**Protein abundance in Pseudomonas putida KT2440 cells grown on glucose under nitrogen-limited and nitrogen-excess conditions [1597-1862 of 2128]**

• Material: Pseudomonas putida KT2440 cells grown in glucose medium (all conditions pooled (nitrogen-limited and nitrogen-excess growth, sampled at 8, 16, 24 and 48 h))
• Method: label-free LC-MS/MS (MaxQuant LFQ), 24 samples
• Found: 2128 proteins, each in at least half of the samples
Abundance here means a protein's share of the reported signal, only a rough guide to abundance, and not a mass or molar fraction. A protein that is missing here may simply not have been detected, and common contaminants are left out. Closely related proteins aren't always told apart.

Gene	Name	Abundance (ppm)	Seen in
rbbA	Ribosome-associated ATPase	30	15/24
nuoE	Proton-pumping NADH:ubiquinone oxidoreductase, respiratory complex I, subunit E	30	21/24
fadBA	3-hydroxyacyl-CoA dehydrogenase type-2	30	24/24
PP_1984	Transcriptional regulator, LysR family	30	22/24
PP_0501	NAD-dependent epimerase/dehydratase family protein	30	24/24
frmC	S-formylglutathione hydrolase	30	23/24
PP_3093	Type VI secretion system baseplate subunit TssK	30	24/24
PP_4154	Putative class 3 aminotransferase	30	23/24
folA	Dihydrofolate reductase	30	23/24
PP_3898	Uncharacterized protein	30	22/24
yhjG	Uncharacterized protein YhjG	30	21/24
rimK	Probable alpha-L-glutamate ligase	30	21/24
smc	Chromosome partition protein Smc	30	24/24
PP_4032	Outer membrane lipoprotein Blc	30	24/24
PP_5551	Uncharacterized protein	30	24/24
PP_2308	Putative Acyl-CoA thioesterase II	30	22/24
hmgR	Hmg transcriptional repressor	30	17/24
yafJ	Putative amidotransferase	30	24/24
PP_4937	Toluene tolerance protein	30	24/24
PP_3528	Putative ABC transporter, periplasmic substrate-binding protein	29	23/24
PP_3033	Putative transcriptional repressor, CI/C2 family	29	23/24
PP_2472	Putative transcriptional regulator, MerR family	29	21/24
PP_4916	Putative esterase	29	24/24
PP_5144	NRDE family protein	29	24/24
mdtB	Multidrug efflux transport system-membrane subunit	29	23/24
gabD-II	Succinate-semialdehyde dehydrogenase (NADP+)	29	15/24
PP_2140	PasA protein	29	23/24
PP_2330	ATP-grasp domain-containing protein	29	24/24
PP_4583	Putative Peptidase	29	24/24
gcvH1	Glycine cleavage system H protein 1	29	21/24
uppS	Ditrans,polycis-undecaprenyl-diphosphate synthase ((2E,6E)-farnesyl-diphosphate specific)	29	24/24
moeB	Molybdopterin-synthase adenylyltransferase	29	23/24
hflD	High frequency lysogenization protein HflD homolog	29	24/24
metR-I	DNA-binding transcriptional regulator, homocysteine-binding	28	23/24
PP_0580	MaoC domain protein	28	24/24
PP_3367	Serine aminopeptidase S33 domain-containing protein	28	23/24
aruH	Aminotransferase	28	18/24
ybbA	Putative ABC transporter-ATP binding subunit	28	24/24
PP_1958	Uncharacterized protein	28	23/24
PP_4313	Peptidyl-prolyl cis-trans isomerase	28	24/24
bioF	8-amino-7-oxononanoate synthase	28	19/24
PP_4447	DUF4297 domain-containing protein	28	24/24
actP-I	Acetate permease	28	14/24
hscB	Co-chaperone protein HscB homolog	28	24/24
PP_3927	Methyltransferase type 12	28	23/24
PP_3968	Sensor histidine kinase	28	23/24
PP_5439	Uncharacterized protein	28	24/24
PP_5401	Uncharacterized protein	28	18/24
fnrA	DNA-binding transcriptional dual regulator	28	22/24
PP_3762	Response regulator	28	21/24
PP_1204	Putative Lipoprotein	27	24/24
rnt	Ribonuclease T	27	23/24
PP_1585	Putative Antidote protein	27	16/24
PP_4938	Putative Glycosyl transferase	27	23/24
thrB	Homoserine kinase	27	21/24
PP_2306	Lipoprotein	27	21/24
tatD	Mg-dependent cytoplasmic DNase / RNase	27	24/24
PP_0347	Serine/threonine protein kinase	27	24/24
PP_1648	Uncharacterized protein	27	18/24
yrpB	2-nitropropane dioxygenase	27	23/24
trmL	tRNA (cytidine(34)-2-O)-methyltransferase	27	20/24
PP_5023	Amino acid ABC transporter, permease protein	27	20/24
PP_1398	Flavin reductase like domain-containing protein	27	20/24
PP_3509	Glyoxalase family protein	27	23/24
pcaB	3-carboxy-cis,cis-muconate cycloisomerase	27	24/24
PP_2175	Putative 3-oxoacyl-(Acyl-carrier-protein) reductase	26	22/24
PP_5609	Peptide synthetase	26	19/24
PP_3704	Uncharacterized protein	26	24/24
galE	UDP-glucose 4-epimerase	26	18/24
PP_0756	Phospholipid/glycerol acyltransferase domain-containing protein	26	24/24
PP_1245	SH3b domain-containing protein	26	24/24
rlmG	Ribosomal RNA large subunit methyltransferase G	26	24/24
PP_4277	Transcriptional regulator, GntR family	26	24/24
nrdR	Transcriptional repressor NrdR	26	22/24
purU-I	Formyltetrahydrofolate deformylase	26	20/24
PP_3364	Response regulator	26	24/24
PP_4231	Putative Xanthine dehydrogenase accessory factor	26	18/24
sspA	Stringent starvation protein A	26	21/24
PP_1218	Putative acyl-CoA thioesterase	25	23/24
PP_4586	M61 glycyl aminopeptidase	25	24/24
aceK	Isocitrate dehydrogenase kinase/phosphatase	25	23/24
PP_5469	Putative SAM-dependent methyltransferase	25	24/24
PP_0925	Acyl-CoA dehydrogenase	25	21/24
PP_3242	GGDEF domain protein	25	15/24
pcm	Protein-L-isoaspartate O-methyltransferase	25	23/24
moaE	Molybdopterin synthase large subunit	25	23/24
PP_4692	Aminotransferase	25	24/24
PP_0772	Metallo-beta-lactamase family protein	25	24/24
PP_4319	Lipoprotein	25	20/24
PP_5724	Gamma-glutamylcyclotransferase AIG2-like domain-containing protein	25	19/24
PP_4540	Hydrolase, alpha/beta fold family	24	20/24
bioB	Biotin synthase	24	24/24
PP_2147	Peptidoglycan-binding protein CsiV	24	24/24
calB	Aldehyde dehydrogenase	24	24/24
PP_3254	Putative Nucleosidase	24	18/24
nudL	Putative NUDIX hydrolase with low 3-phosphohydroxypyruvate phosphatase activity	24	13/24
braF	High-affinity branched-chain amino acid transport ATP-binding protein BraF	24	23/24
potF-II	Putrescine-binding periplasmic protein	24	22/24
plsX	Phosphate acyltransferase	24	15/24
PP_0262	Thioesterase putative domain-containing protein	24	20/24
yjiY	Putative transporter	24	19/24
PP_1922	DUF2726 domain-containing protein	24	21/24
hmuV	Hemin import ATP-binding protein HmuV	24	23/24
pcaC	4-carboxymuconolactone decarboxylase	24	24/24
pdxA	4-hydroxythreonine-4-phosphate dehydrogenase	23	20/24
quiC1	3-dehydroshikimate dehydratase	23	22/24
yfcH	Conserved protein with NAD(P)-binding Rossmann-fold domain	23	15/24
pvdT	Pyoverdine export ATP-binding/permease protein PvdT	23	18/24
PP_4335	Flagellar motor protein	23	24/24
PP_2247	Putative Endoribonuclease	23	19/24
wbpY	Glycosyl transferase WbpY	23	20/24
PP_5578	DUF4303 domain-containing protein	23	22/24
PP_5633	Uncharacterized protein	23	18/24
PP_4939	Glycosyltransferase family 2 protein	23	24/24
oprH	Outer membrane protein H1	23	23/24
PP_2332	Retropepsin-like aspartic endopeptidase domain-containing protein	23	20/24
PP_4933	Metal ABC transporter ATPase	23	21/24
PP_1026	Peptidase, M23/M37 family	23	23/24
radA	DNA repair protein RadA	23	23/24
gluQ	Glutamyl-Q tRNA(Asp) synthetase	23	22/24
amiC	N-acetylmuramoyl-L-alanine amidase	22	24/24
PP_2491	ThiJ/PfpI family protein	22	23/24
lolB	Outer-membrane lipoprotein LolB	22	22/24
PP_0906	Putative Multidrug efflux RND transporter	22	18/24
PP_5010	Polyhydroxyalkanoic acid system protein	22	23/24
tsaD	tRNA N6-adenosine threonylcarbamoyltransferase	22	22/24
PP_4173	Histidine kinase	22	21/24
PP_0694	Chromosome partitioning protein	22	22/24
PP_3445	DUF1173 domain-containing protein	22	23/24
yegE	Diguanylate cyclase with phosphodiesterase domain	22	14/24
PP_4943	Putative Glycosyl transferase	22	23/24
smpB	SsrA-binding protein	22	22/24
PP_2118	Multifunctional fatty acid oxidation complex subunit alpha	22	23/24
cumA	Multicopper oxidase	21	15/24
PP_2316	Putative ABC transporter, permease protein	21	20/24
PP_4994	TonB C-terminal domain-containing protein	21	23/24
PP_0613	Amidase family protein	21	18/24
uhpA	DNA-binding response regulator UhpA	21	23/24
PP_5034	Uncharacterized 21.2 kDa protein in hutC 3'region	21	21/24
PP_0938	YhdP central domain-containing protein	21	24/24
PP_1459	CBS domain protein	21	22/24
kdpD	Sensor protein	21	22/24
PP_0058	Putative 1-acyl-sn-glycerol-3-phosphate acyltransferase	21	21/24
PP_4504	LTXXQ domain protein	21	22/24
pntB	NAD(P) transhydrogenase subunit beta	21	24/24
ttg2F	Putative BolA family protein	21	18/24
PP_2941	Putative SOS response-associated peptidase	21	18/24
anmK	Anhydro-N-acetylmuramic acid kinase	21	24/24
imm	Colicin-E7 immunity protein	21	17/24
PP_5002	Gamma-butyrobetaine hydroxylase-like N-terminal domain-containing protein	21	23/24
hutI	Imidazolonepropionase	21	24/24
ispH	4-hydroxy-3-methylbut-2-enyl diphosphate reductase	21	23/24
lldD	L-lactate dehydrogenase	21	24/24
PP_2891	Acetyltransferase, GNAT family	21	18/24
PP_5350	Transcriptional regulator, RpiR family	21	18/24
ampD	N-acetyl-anhydromuramyl-L-alanine-amidase	21	20/24
PP_2059	UPF0337 protein PP_2059	21	21/24
fliT	Flagellar protein	21	23/24
PP_4738	Uncharacterized protein	21	19/24
czrSA	Sensor protein	21	19/24
PP_1899	ExbD/TolR family protein	20	21/24
PP_1013	Sensor histidine kinase	20	22/24
nicR	HTH-type transcriptional repressor NicR	20	24/24
secF	Protein-export membrane protein SecF	20	20/24
PP_1418	Putative Tricarboxylate transport protein TctC	20	18/24
PP_3435	cyclic-guanylate-specific phosphodiesterase	20	21/24
PP_2893	Translocation and assembly module TamB C-terminal domain-containing protein	20	24/24
PP_4665	(S)-ureidoglycine aminohydrolase cupin domain-containing protein	20	21/24
def1	Peptide deformylase 1	20	18/24
PP_4860	Putative Mannose-6-phosphate isomerase	20	24/24
PP_3440	Glycosyltransferase 61 catalytic domain-containing protein	20	16/24
PP_2277	Uncharacterized protein	20	19/24
PP_4334	ParA family protein	20	20/24
tnpT-I	Putative cointegrate resolution protein T Tn4652	20	24/24
kinB	Alginate biosynthesis sensor protein KinB	20	17/24
PP_2036	Putative 4-hydroxy-tetrahydrodipicolinate synthase	20	18/24
PP_0749	Uncharacterized protein	20	23/24
PP_2628	Uncharacterized ABC transporter ATP-binding protein HI_1051	20	24/24
flhF	Flagellar biosynthesis protein FlhF	20	23/24
PP_3603	Transcriptional regulator, GntR family	20	23/24
bolA	DNA-binding transcriptional dual regulator	20	17/24
PP_2015	DUF1315 family protein	20	22/24
PP_2540	Oxidoreductase, short-chain dehydrogenase/reductase family	20	23/24
PP_4316	D-isomer specific 2-hydroxyacid dehydrogenase family protein	19	23/24
modR	Molybdate transport regulator	19	24/24
pfeS-II	Histidine kinase	19	24/24
clpS	ATP-dependent Clp protease adapter protein ClpS	19	18/24
PP_5221	UPF0178 protein PP_5221	19	20/24
PP_5333	Lipoprotein	19	24/24
PP_5024	Amino acid ABC transporter, periplasmic amino acid-binding protein	19	18/24
pabA	Aminodeoxychorismate synthase / para-aminobenzoate synthase multi-enzyme complex	19	23/24
flhA	Flagellar biosynthesis protein FlhA	19	20/24
recG	ATP-dependent DNA helicase RecG	19	18/24
PP_3413	Sensor histidine kinase/response regulator	19	17/24
mlaD	Phospholipid ABC transporter binding protein	19	16/24
yfiH	Polyphenol oxidase	19	21/24
PP_3639	Alkyl hydroperoxide reductase AhpD	19	19/24
PP_3102	Tsi6 domain-containing protein	19	22/24
puuE	Allantoinase	19	20/24
PP_5495	Uncharacterized protein	19	20/24
dusA	tRNA-dihydrouridine(20/20a) synthase	19	21/24
wbpM	Polysaccharide biosynthesis protein	18	18/24
PP_1120	Uncharacterized protein	18	24/24
PP_1516	RND membrane fusion protein	18	24/24
ruvB	Holliday junction branch migration complex subunit RuvB	18	19/24
sbcB	Exodeoxyribonuclease I	18	24/24
PP_3155	Putative Outer membrane ferric siderophore receptor	18	18/24
miaA	tRNA dimethylallyltransferase	18	24/24
PP_1268	Putative HtrA suppressor protein sohA	18	20/24
PP_3382	Gluconate 2-dehydrogenase cytochrome c subunit	18	24/24
PP_2363	Spore coat protein U/FanG domain-containing protein	18	13/24
pcaR	Transcription regulatory protein (Pca regulon)	18	19/24
cysQ	3(2),5-bisphosphate nucleotidase CysQ	18	17/24
tesA	Acyl-CoA thioesterase I/protease I/lysophospholipase L1	18	24/24
cmaX	CmaX protein	18	20/24
yciH	Translation-related factor	18	19/24
PP_3518	DUF3300 domain-containing protein	18	18/24
cc	Cytochrome c4	18	19/24
thiO	Glycine oxidase	18	22/24
aat	Leucyl/phenylalanyl-tRNA--protein transferase	18	20/24
tdcG-II	L-serine dehydratase	18	18/24
PP_2343	Zeta toxin domain-containing protein	18	24/24
PP_3896	Transcriptional regulator, Cro/CI family	18	15/24
PP_0594	Transcriptional regulator, TetR family	18	18/24
PP_2989	Oxidoreductase, short chain dehydrogenase/reductase family	18	21/24
PP_4041	Putative glycoside hydrolase	18	22/24
PP_0614	Putative N-carbamoyl-beta-alanine amidohydrolase/allantoine amidohydrolase 1	18	20/24
PP_5391	Uncharacterized protein	18	24/24
PP_1970	Putative Lipoprotein	18	18/24
PP_1503	DUF4398 domain-containing protein	17	17/24
tsaB	Endopeptidase	17	13/24
PP_2742	(S)-ureidoglycine aminohydrolase cupin domain-containing protein	17	20/24
PP_3504	DUF1652 domain-containing protein	17	12/24
PP_1406	DUF4917 domain-containing protein	17	22/24
tolC	Agglutination protein	17	21/24
pbpG	Periplasmic murein D-alanyl-D-alanine endopeptidase	17	23/24
PP_2294	Uncharacterized protein	17	18/24
PP_2347	DNA-binding response regulator	17	18/24
gtsB	Mannose/glucose ABC transporter, permease protein	17	19/24
PP_0536	Hemerythrin-like domain-containing protein	17	18/24
fkl	Peptidyl-prolyl cis-trans isomerase	17	15/24
PP_2153	PilZ domain-containing protein	17	21/24
PP_4987	Putative Chemotaxis protein	17	23/24
waaA	3-deoxy-D-manno-octulosonic acid transferase	17	22/24
PP_2475	Transcriptional regulator, TetR family	17	18/24
PP_4988	Signal transduction histidine kinase CheA/CheY-like receiver	17	22/24
PP_2938	Peroxiredoxin	17	20/24
PP_3498	Transposase	17	24/24
csiR	DNA-binding transcriptional repressor	17	22/24
PP_0023	Uncharacterized protein	17	21/24
PP_0692	CreA protein	17	20/24
mdtC	Multidrug efflux transport system-membrane subunit	17	23/24
ubiH	2-octaprenyl-6-methoxyphenyl hydroxylase	17	24/24
PP_1934	Uncharacterized protein	17	23/24
PP_4508	Putative transcriptional regulator, AraC family	17	19/24
PP_1821	Glutathione S-transferase family protein	17	23/24
PP_4695	Sensory box histidine kinase	17	17/24
PP_5133	DUF2868 domain-containing protein	17	18/24
PP_4259	Iron-sulfur cluster-binding protein	16	21/24
hslR	Heat shock protein 15	16	19/24
mgtE	Magnesium transporter MgtE	16	18/24
PP_1828	Uncharacterized protein	16	21/24
PP_2462	Lipoprotein	16	16/24
PP_5094	Pyridoxal phosphate homeostasis protein	16	13/24
PP_3963	Stress-induced protein	16	18/24
estC	Carboxylesterase	16	18/24